Homo sapiens C17orf80 Mitochondrial nucleoid associated protein 1

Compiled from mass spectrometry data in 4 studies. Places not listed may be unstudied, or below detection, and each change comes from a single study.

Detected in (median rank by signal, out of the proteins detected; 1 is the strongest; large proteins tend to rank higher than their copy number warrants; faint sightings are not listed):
HCT116 cells [rank 4300 of 8300 (1 study)]
K562 cells [rank 4800 of 8100 (1 study)]
NALM-6 cells [rank 4800 of 8100 (1 study)]
osteosarcoma cells [rank 4800 of 7100 (1 study)]
bone marrow mesenchymal stem cells [rank 4900 of 7100 (1 study)]

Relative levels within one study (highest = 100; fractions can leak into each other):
HCC2157 cells 100, HCC1599 cells 67, MDA-MB-231 cells 61, HCC1937 cells 60, down to MDA-MB-453 cells 42